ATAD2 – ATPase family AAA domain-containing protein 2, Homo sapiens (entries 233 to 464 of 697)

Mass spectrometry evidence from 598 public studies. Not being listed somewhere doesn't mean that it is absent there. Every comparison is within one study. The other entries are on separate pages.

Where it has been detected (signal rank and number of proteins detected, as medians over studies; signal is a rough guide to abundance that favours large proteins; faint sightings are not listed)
- osteoblasts — rank 3100 of 7100 (1 study)
- Caco-2 cells — rank 2800 of 5900 (2 studies, 2700 to 2900)
- epithelial cells — rank 2000 of 2900 (1 study)
- activated CD4+ T cells — rank 2100 of 3400 (1 study)
- LPS141 cells — rank 3300 of 8200 (1 study)
- A549 cells — rank 2900 of 6400 (19 studies, middle half 2200 to 3600)
- A549-ACE2 cells — rank 2800 of 5700 (2 studies, 2500 to 3100)
- HEK293 Flp-In cells — rank 3400 of 8400 (1 study)
- DKFZ-BT40 cells — rank 2800 of 5600 (1 study)
- pelvis — rank 2700 of 5400 (1 study)
- BJ-5ta cells — rank 3000 of 6400 (1 study)
- AsPC-1 cells — rank 3000 of 6700 (1 study)
- cerebral organoids — rank 3100 of 6800 (3 studies, 1000 to 4600)
- H4 cells — rank 2700 of 5100 (1 study)
- HepAD38 cells — rank 2500 of 4400 (1 study)
- 451Lu cells — rank 2400 of 4000 (1 study)
- RCC4 cells — rank 3000 of 6300 (1 study)
- T47D cells — rank 2900 of 5900 (3 studies, 910 to 3100)
- tumor pericytes — rank 2900 of 5600 (1 study)
- embryonic stem cells — rank 3400 of 8000 (4 studies, 3100 to 3900)
- vertebra — rank 2900 of 5700 (1 study)
- cancer-associated fibroblasts — rank 3200 of 6700 (2 studies, 2900 to 3500)
- LNCaP cells — rank 3200 of 6600 (3 studies, 2600 to 3400)
- Flp-In 293 cells — rank 3500 of 7700 (1 study)
- U-87 MG cells — rank 3500 of 7900 (2 studies, 3500 to 3600)
- PC-3 cells — rank 3400 of 7200 (4 studies, 1800 to 5100)
- GAMG cells — rank 3300 of 7000 (2 studies, 2700 to 4000)
- iPSC-derived neuronal cells — rank 3500 of 7600 (1 study)
- skull — rank 2900 of 5100 (1 study)
- U251 cells — rank 3300 of 6600 (2 studies, 3000 to 3600)
- iPSC-derived cardiomyocytes — rank 3700 of 8600 (2 studies, 3300 to 4100)
- hTERT RPE-1 cells — rank 3600 of 7800 (2 studies, 2500 to 4600)
- peripheral blood AML blasts — rank 3000 of 5500 (1 study)
- A549-ACE2 cells (Homo sapiens with Severe acute respiratory syndrome coronavirus 2) — rank 3000 of 5700 (2 studies, 2700 to 3400)
- ovarian tumor — rank 3400 of 7300 (1 study)
- HFFF-TERT fibroblasts (Homo sapiens with human cytomegalovirus) — rank 3100 of 5800 (1 study)
- iPSC-derived cardiac cells — rank 3300 of 6800 (1 study)
- Calu-3 cells — rank 3500 of 7400 (2 studies, 2200 to 4800)
- Caco-2 cells (Homo sapiens with Severe acute respiratory syndrome coronavirus 2) — rank 2900 of 5200 (3 studies, 2800 to 3100)
- Hs 578T cells — rank 3100 of 5600 (2 studies, 2300 to 3900)
- HFFF-TERT fibroblasts (Homo sapiens with Human betaherpesvirus 5) — rank 3400 of 7000 (2 studies, 3100 to 3700)
- HFFF2 cells (Homo sapiens with Human betaherpesvirus 5) — rank 3400 of 6800 (1 study)
- iPSC-derived neurons — rank 3300 of 6300 (2 studies, 3100 to 3400)
- colorectal cancer organoids — rank 3300 of 6300 (2 studies, 3000 to 3500)
- NCI-H2030 cells — rank 3300 of 6500 (2 studies, 2700 to 4000)
- RH36 cells — rank 2700 of 4300 (1 study)
- H441 cells — rank 3100 of 5500 (2 studies, 1800 to 4500)
- BLM cells — rank 3700 of 7700 (1 study)
- pancreatic stellate cells — rank 2800 of 4200 (1 study)
- SK-N-BE(2)-C cells — rank 2900 of 4700 (1 study)
- SW620 cells — rank 3600 of 7200 (2 studies, 3200 to 4100)
- EGI-1 cells — rank 3300 of 5800 (1 study)
- Huh1 cells — rank 3300 of 5900 (2 studies, 2100 to 4600)
- RPMI-8226 cells — rank 3400 of 6200 (2 studies, 1800 to 5000)
- lentoid bodies — rank 4100 of 8700 (1 study)
- Capan-2 cells — rank 3100 of 4900 (1 study)
- SK-MEL-239 cells — rank 3000 of 4700 (1 study)
- QBI-293 cells — rank 3700 of 7000 (1 study)
- LM3 cells — rank 3200 of 5300 (1 study)
- peripheral blood leukemia cells — rank 3300 of 5600 (3 studies, 3000 to 3300)
- iPSC-derived astrocytes (Homo sapiens with JC polyomavirus) — rank 3900 of 7600 (1 study)
- LUHMES cells — rank 3100 of 4700 (2 studies, 2200 to 3900)
- prostate cancer organoids — rank 3800 of 7100 (1 study)
- 143B cells — rank 3100 of 4500 (1 study)
- WM239A cells — rank 3900 of 7200 (1 study)
- blastocyst — rank 3500 of 5800 (1 study)
- lymphoma cell lines — rank 4400 of 9100 (1 study)
- DLD-1 cells — rank 3100 of 4600 (7 studies, 1500 to 4100)
- EBC-1 cells — rank 4000 of 7100 (1 study)
- A2780 cells — rank 4100 of 7600 (2 studies, 3600 to 4700)
- HMy2.C1R cells — rank 4200 of 7700 (1 study)
- leukemic stem/progenitor cells — rank 4200 of 7800 (1 study)
- induced pluripotent stem cells — rank 4200 of 7500 (6 studies, 2400 to 5500)
- HCCLM3 cells — rank 3700 of 5800 (1 study)
- luminal progenitor cells — rank 3700 of 5800 (1 study)
- MFM223 and MDA-MB-231 cells — rank 4000 of 6900 (1 study)
- NCI-H292 cells — rank 3800 of 6000 (1 study)
- iPSC-derived microglia — rank 3900 of 6500 (1 study)
- mesenchymal stem cells — rank 3900 of 6300 (1 study)
- stem cell-derived cerebral organoids — rank 3600 of 5600 (1 study)
- THP-1 macrophages — rank 3900 of 6300 (2 studies, 3400 to 4400)
- medulloblastoma — rank 4300 of 7700 (2 studies, 3700 to 4900)
- SK-MEL-147 cells — rank 4500 of 8000 (1 study)
- A549-ACE2 cells (Homo sapiens with Severe acute respiratory syndrome-related coronavirus) — rank 3800 of 5700 (1 study)
- enteroids — rank 4100 of 6300 (1 study)
- iPSC-derived neural cells — rank 4700 of 8300 (1 study)
- MEG-01 cells — rank 4500 of 7400 (1 study)
- pancreatic cancer cells — rank 4200 of 6300 (3 studies, 1900 to 5400)
- mammary xenograft tumor (Homo sapiens with Mus musculus) — rank 4800 of 8100 (1 study)
- induced neurons — rank 4800 of 7800 (2 studies, 3200 to 6400)
- medulloblastoma tumor — rank 5000 of 8300 (1 study)
- lung — rank 5500 of 9800 (2 studies, 5300 to 5600)
- colon organoids — rank 4900 of 7500 (1 study)
- THP-1 macrophages (Homo sapiens with Vaccinia virus) — rank 5000 of 7200 (1 study)
- colorectal tumor — rank 5400 of 8000 (2 studies, 3900 to 6900)
- SW1463 cells — rank 5700 of 8600 (1 study)
- trophectoderm-like cells — rank 5900 of 8600 (1 study)

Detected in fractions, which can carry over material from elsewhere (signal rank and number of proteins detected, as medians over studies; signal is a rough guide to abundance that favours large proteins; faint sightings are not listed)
- SK-BR-3 cells, membranes — rank 59 of 2500 (1 study)
- Huh7 cells, nucleus — rank 100 of 4200 (1 study)
- RPE1 cells, chromatin — rank 220 of 4600 (1 study)
- fibroblasts, nucleus (Homo sapiens with Murine respirovirus) — rank 270 of 6600 (1 study)
- fibroblasts, nucleus — rank 290 of 6600 (1 study)
- KBM-7 cells, chromatin — rank 320 of 3200 (1 study)
- U2OS cells, chromatin — rank 350 of 3600 (2 studies, 320 to 380)
- H1299 cells, nuclear inclusions — rank 360 of 3300 (1 study)
- HAP1 cells, nucleus — rank 520 of 2400 (1 study)
- HEK293 cells, chromatin — rank 710 of 4500 (1 study)
- BEL-1 cells, cell surface — rank 570 of 2300 (1 study)
- ARH-77 cells, cell surface — rank 600 of 2500 (1 study)
- HCT116 cells, nucleus — rank 780 of 3700 (2 studies, 690 to 870)
- BV-173 cells, cell surface — rank 680 of 2500 (1 study)
- U2OS cells, microtubule-enriched residue — rank 740 of 2800 (1 study)
- HEK293 cells, Sarkosyl-soluble fraction — rank 810 of 3300 (1 study)
- foreskin fibroblasts, nucleus — rank 1000 of 4500 (1 study)
- PNT2 cells, membranes — rank 880 of 3000 (1 study)
- U2OS cells, nucleus — rank 900 of 3100 (1 study)
- glioblastoma cells, mitochondria-associated membranes — rank 1500 of 7500 (1 study)

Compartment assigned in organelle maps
- chromatin — U2OS cells, THP-1 cells, CFBE41o- cells
- nucleus, including nucleolus — HCC827 cells, MCF7 cells, NCI-H322 cells, U251 cells
- nucleus — NCI-H1975 cells, NCI-H2009 cells, NCI-H727 cells, HEK293 cells

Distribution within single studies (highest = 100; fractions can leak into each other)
- bone cancer cell lines 100, liver cancer cell lines 56, esophagus cancer cell lines 56, breast cancer cell lines 45, down to pleura cancer cell lines 17
- SK-BR-3 cells 100, LCC2 cells 72, MCF7 cells 62, HCC70 cells 59, down to HCC1187 cells 33
- MCF7 cells 100, SUM149PT cells 81, HCC1419 cells 70, CAL-51 cells 65, down to BT-20 cells 47
- MDA-MB-453 cells 100, HCC1599 cells 80, HCC1937 cells 48, MDA-MB-231 cells 46, down to SUM185PE cells 33
- embryoid bodies 100, induced pluripotent stem cells 49, foreskin fibroblasts 43
- HT-29 cells 100, RKO cells 79, induced pluripotent stem cells 19
- BV-173 cells cell surface 100, BEL-1 cells cell surface 91, SEM cells cell surface 75, RS4;11 cells cell surface 43, down to REH cells cell surface 9
- SKM-1 cells 100, ML-2 cells 91, RS4;11 cells 91, MOLM-13 cells 81, down to UT-7 cells 17
- SH-4 cells 100, SK-MEL-1 cells 55, RPMI-7951 cells 32, G-361 cells 16, down to SK-MEL-3 cells 15
- SK-BR-3 cells membranes 100, PNT2 cells membranes 15
- induced pluripotent stem cells 100, iPSC-derived endothelial cells 13
- Jurkat cells 100, CAL-33 cells 56, SK-N-AS cells 33, HEK293T cells 28
- U2OS cells 100, HCT116 cells 80, RPE1 cells 59, HEK293T cells 51
- PH5CH hepatocytes 100, Huh7 cells 92, HepG2 cells 78, Hep3B cells 56, down to SNU-387 cells 17
- MCF7 cells 100, LPS141 cells 82, A431 cells 72, Jurkat cells 67, down to NCI-H1975 cells 19
- HPAC cells 100, Panc 10.05 cells 89, SW1990 cells 40, MIA PaCa-2 cells 26, down to PANC-1 cells 20
- MCF7 cells 100, U2OS cells 88, Jurkat cells 82, A549 cells 38, down to LNCaP cells 4
- PH5CM-LTb1 cells 100, PH5CH cells 88, PH5CH-LTm cells 84, Huh7 cells 82, down to SNU-387 cells 14
- GIN31 cells 100, GIN8 cells 95, GIN28 cells 53, astrocytes 46
- fractions of neural stem cells: nucleus 100, whole 18, cytosol 10

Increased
- dBET6-resistant vs parental [human A1847 ovarian cancer cells]: 1.9-fold (n=4)
- thalidomide-degrader-resistant vs parental [human A1847 ovarian cancer cells]: 2.6-fold (n=4)
- NS1 G184R vs NS1 G184 virus (dsRNA-binding mutant, F103/M106 background) [human A549 cells]: 1.9-fold (n=6)
- EBV infection (4 days) vs uninfected [primary B cells isolated from human peripheral blood and cultured]: 2.4-fold (n=3)
- EBV infection (7 days) vs uninfected [primary B cells isolated from human peripheral blood and cultured]: 2.1-fold (n=3)
- EBV infection (14 days) vs uninfected [primary B cells isolated from human peripheral blood and cultured]: 2-fold (n=3)
- EBV infection (28 days) vs uninfected [primary B cells isolated from human peripheral blood and cultured]: 1.8-fold (n=3)
- 3D culture vs 2D culture [human C3A hepatocellular carcinoma cells]: 2.5-fold (n=3)
- Torin plus CK2 inhibitor vs Torin alone [cultured human cells (FamC set)]: 1.4-fold (n=4)
- Torin plus CK2 inhibitor vs Torin alone [cultured human cells (FamB set)]: 1.5-fold (n=4)
- embryoid bodies vs iPSCs [embryoid bodies differentiated from human hi12 iPSCs vs human hi12 induced pluripotent stem cells]: 1.9-fold (n=3)
- polychromatophilic stage vs late basophilic stage [FACS-sorted erythroid cells from in vitro differentiation of human CD34+ hematopoietic stem and progenitor cells]: 1.9-fold (n=4)
- MG132 vs untreated, in wild type [cytosolic fraction of human HEK293 cells]: 1.5-fold (n=3)
- chronic heat stress 39 °C for 1 day vs 37 °C, wild type [human HEK293T cells]: 2-fold (n=3)
- chronic heat stress 39 °C for 4 days vs 37 °C, wild type [human HEK293T cells]: 1.7-fold (n=3)
- cPDS vs untreated [human HEK293T cells]: 1.6-fold (n=5)
- MG132 vs DMSO in complete medium [human HEK293T cells]: 2-fold (n=4)
- MG132 vs DMSO in cysteine-free medium [human HEK293T cells]: 2-fold (n=4)
- day 11 vs day 7 of culture [human hematopoietic stem cells cultured ex vivo]: 12-fold (n=4)
- C6L-deleted vs wild-type vaccinia virus infection (12 h) [human HFFF-TERT fibroblasts]: 1.4-fold (n=3)
- MG132 (from 2 h after infection) vs no MG132, in vaccinia virus infection at 12 h [human HFFF-TERT fibroblasts]: 2.6-fold (n=3)
- NCGC-6782 (1 µM, 24 h) vs DMSO [human HT-1080 cells]: 1.8-fold (n=4)
- 6 h (S phase) vs 0 h after release from palbociclib arrest [human hTERT-RPE-1 cells synchronised with palbociclib]: 2.1-fold (n=2)
- 10 h (G2) vs 0 h after release from palbociclib arrest [human hTERT-RPE-1 cells synchronised with palbociclib]: 2.8-fold (n=2)
- 15 h (M/early G1) vs 0 h after release from palbociclib arrest [human hTERT-RPE-1 cells synchronised with palbociclib]: 1.8-fold (n=2)
- FAM134A/B/C, TEX264 and CCPG1 quintuple knockout vs wild type [day-12 induced neurons derived from human H9 embryonic stem cells]: 1.5-fold (n=3)
- CCPG1 loss added to FAM134A/B/C and TEX264 quadruple knockout (quintuple vs quadruple knockout) [day-12 induced neurons derived from human H9 embryonic stem cells]: 1.5-fold (n=3)
- day 3 of neuronal differentiation vs undifferentiated iPSCs [human KOLF2.1J iPSCs differentiated into neurons in culture]: 2.8-fold (n=5)
- pitavastatin plus GGPP vs pitavastatin alone, in BRAF-inhibitor resistant cells [human K029A melanoma cells]: 1.5-fold (n=3)
- squamous cell carcinoma vs adenocarcinoma [early-stage non-small cell lung cancer tumours]: 1.5-fold (n=32)
- large cell carcinoma vs adenocarcinoma [early-stage non-small cell lung cancer tumours]: 1.3-fold (n=22)
- large cell neuroendocrine carcinoma vs adenocarcinoma [early-stage non-small cell lung cancer tumours]: 2.4-fold (n=10)
- CX-5461 (18 h) vs untreated [human MDA-MB-231 breast cancer cells]: 1.6-fold (n=5)
- WEHI-092 (10 µM, 24 h) vs DMSO [human MiaPaCa-2 pancreatic cancer cells]: 2.1-fold (n=5)
- 3 nM carfilzomib (16 h) vs DMSO [human OPM2 multiple myeloma cells]: 1.3-fold (n=3)
- 12 h after enzymatic dissociation vs undissociated monolayer [human induced pluripotent stem cell-derived retinal pigment epithelium monolayers]: 1.6-fold (n=3)
- 48 h after enzymatic dissociation vs undissociated monolayer [human induced pluripotent stem cell-derived retinal pigment epithelium monolayers]: 1.8-fold (n=3)
- VZV infection (30 h) vs uninfected [human SK-N-BE2 neuroblastoma cells]: 1.7-fold (n=4)
- 10 µM L41 (72 h) vs untreated [human U251 glioblastoma cells]: 2.1-fold (n=3)
- 10 µM ALGERNON (72 h) vs untreated [human U251 glioblastoma cells]: 1.7-fold (n=3)
- CPSF6 knockdown vs non-silencing control, both at 32 °C [human U-2 OS osteosarcoma cells]: 2-fold (n=4)

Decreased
- 6 Gy irradiation (48 h) vs untreated, in PBRM1 knockout cells [human 1BR3-hTERT immortalized fibroblasts]: 8.3-fold (n=2)
- PeS-9 (4 µM, 48 h) vs DMSO vehicle [human 22Rv1 prostate cancer cells]: 3.1-fold (n=3)
- 22Rv1 prostate cancer cells vs benign RWPE-1 cells, both in MEM [human 22Rv1 prostate cancer cells vs human RWPE-1 benign prostate epithelial cells]: 2.9-fold (n=3)
- PTGES3 CRISPRi knockdown vs control sgRNA [human 22Rv1 prostate cancer cells expressing CRISPRi]: 2-fold (n=3)
- gemcitabine (20 nM, 24 h) vs untreated [human A375 melanoma cells]: 1.9-fold (n=3)
- vemurafenib (24 h) vs untreated [human A375 melanoma cells]: 3.5-fold (n=3)
- riboflavin-deficient vs 1 µM riboflavin medium, 144 h [human A375 melanoma cells]: 2.1-fold (n=5)
- CR-1-31-B (10 nM, 36 h) vs DMSO [BRAF-inhibitor-resistant human A375R melanoma cells selected with PLX4032]: 1.5-fold (n=4)
- gefitinib (24 h) vs untreated, both with control siRNA [human A431 epidermoid carcinoma cells]: 1.3-fold (n=3)
- gefitinib (48 h) vs untreated, both with control siRNA [human A431 epidermoid carcinoma cells]: 2-fold (n=3)
- gefitinib (48 h) vs untreated, both with BCL6 siRNA [human A431 epidermoid carcinoma cells]: 1.3-fold (n=3)
- PR8 wild-type influenza A virus infection vs mock [human A549 cells]: 3.7-fold (n=6)
- PR8 virus with NS1 F103/M106 infection vs mock [human A549 cells]: 5.7-fold (n=6)
- RTCB knockout vs non-targeting control, both pre-treated with interferon alpha [human A549 lung adenocarcinoma cells pre-treated with interferon alpha]: 2.2-fold (n=4)
- bleomycin (60 ug/mL, 72 h) vs DMSO control [human A549 lung adenocarcinoma cells]: quantified only in DMSO control (n=5)
- dexamethasone (1 µM, 48 h) vs untreated [human A549 lung adenocarcinoma cells]: 2-fold (n=4)
- cisplatin vs dimethylformamide vehicle [human A549 lung carcinoma cells]: 2.8-fold (n=5)
- SARS-CoV-2 infection (24 h) vs mock [human A549-ACE2 cells]: 2-fold (n=4)
- tubercidin vs DMSO, SARS-CoV infected [human A549-ACE2 cells]: 2.5-fold (n=4)
- tubercidin vs DMSO, SARS-CoV-2 infected [human A549-ACE2 cells]: 1.8-fold (n=4)
- doxycycline-induced EWSR1-FLI1 knockdown vs untreated [human A673 Ewing sarcoma cells with doxycycline-inducible EWSR1-FLI1 shRNA]: 2.4-fold (n=3)
- SARS-CoV-2 infection (24 h) vs mock [human Calu-3 cells]: 1.5-fold (n=3)
- tazemetostat vs DMSO, wild-type HIV-1 infection [human CD4+ T cells infected in vitro with wild-type HIV-1]: 1.7-fold (n=6)
- doxycycline-induced EWSR1-FLI1 knockdown vs untreated [human CHLA-10 Ewing sarcoma cells with doxycycline-inducible EWSR1-FLI1 shRNA]: 1.5-fold (n=3)
- interferon gamma (600 ng/ml, 48 h) vs DMSO vehicle control [colorectal cancer patient-derived organoid cells expanded in culture]: 1.8-fold (n=3)
- cortical organoids (IDMA medium) vs undifferentiated iPSCs [10-week cortical organoids differentiated from human induced pluripotent stem cells vs human induced pluripotent stem cells (UCLiOO017-A-1 line)]: quantified only in iPSC (n=3)
- 17-AAG vs DMSO, in CHIP knockout cells [human cultured cell line]: 1.8-fold (n=3)
- covalent PIN1 inhibitor CL41 vs DMSO [cultured human cells]: 1.5-fold (n=2)
- Torin plus ATR inhibitor vs Torin alone [cultured human cells (FamB set)]: 1.4-fold (n=4)
- 14 days of differentiation (PBS) vs undifferentiated [human neural stem cells differentiated in culture for 14 days vs human neural stem cells in culture]: 2.1-fold (n=3)
- menadione vs untreated [human DU145 prostate cancer cells]: 1.7-fold (n=4)
- orthochromatic stage vs polychromatophilic stage [FACS-sorted erythroid cells from in vitro differentiation of human CD34+ hematopoietic stem and progenitor cells]: 2.5-fold (n=4)
- doxycycline-induced EWSR1-FLI1 knockdown vs untreated [human EW-1 Ewing sarcoma cells with doxycycline-inducible EWSR1-FLI1 shRNA]: 1.9-fold (n=3)
- doxycycline-induced EWSR1-FLI1 knockdown vs untreated [human EW-22 Ewing sarcoma cells with doxycycline-inducible EWSR1-FLI1 shRNA]: 2.2-fold (n=3)
- 5 µM FRB44 vs untreated [patient-derived GNS166 glioma stem cells cultured as adherent neural stem cell cultures]: 1.8-fold (n=4)
- 5 µM FRB56 vs untreated [patient-derived GNS166 glioma stem cells cultured as adherent neural stem cell cultures]: 1.8-fold (n=4)
- NAA35 knockout vs wild type [human HAP1 cells]: 3.1-fold (n=4)
- gefitinib-resistant HCC827/GR vs parental HCC827 [human HCC827 lung adenocarcinoma cells]: quantified only in HCC827 parental (n=3)
- TGFB1 (10 ng/mL, 48 h) vs untreated [human HCCLM3 hepatocellular carcinoma cells]: 2.5-fold (n=3)
- CB039 (24 h) vs DMSO [human HCT-116 colon cancer cells]: 2.6-fold (n=4)
- auxin-induced UPF1 depletion (24 h) vs DMSO [human HCT116 cells with auxin-inducible degron-tagged UPF1]: 1.6-fold (n=4)
- indisulam (24 h) vs DMSO [human HCT116 cells]: 3.2-fold (n=6)
- Httex1 72Q vs Httex1 16Q [urea-soluble insoluble fraction of human HEK293 cells transfected with huntingtin exon 1 constructs]: 1.9-fold (n=3)
- BI03058451 (1 µM, 24 h) vs DMSO [human HEK293 cells]: 2-fold (n=3)
- cycloheximide (100 µg/ml, 24 h) vs DMSO [human HEK293 cells]: 1.8-fold (n=3)
- CC-885 (1 µM, 24 h) vs DMSO [human HEK293 cells]: 1.7-fold (n=3)
- hypoxia (1% O2, 1 week) vs normoxia (21% O2) [human HEK293 wild-type cells]: 2.3-fold (n=3)
- NDUFS2 knockout vs wild type [human HEK293T cells]: 1.7-fold (n=3)
- cysteine-free medium vs complete medium (24 h) [human HEK293T cells]: 1.5-fold (n=4)
- vaccinia virus 18 h vs 18 h mock [human HFFF-TERT fibroblasts]: 1.7-fold (n=3)
- CD44 siRNA knockdown vs control [human Hs578T breast cancer cells]: 1.4-fold (n=3)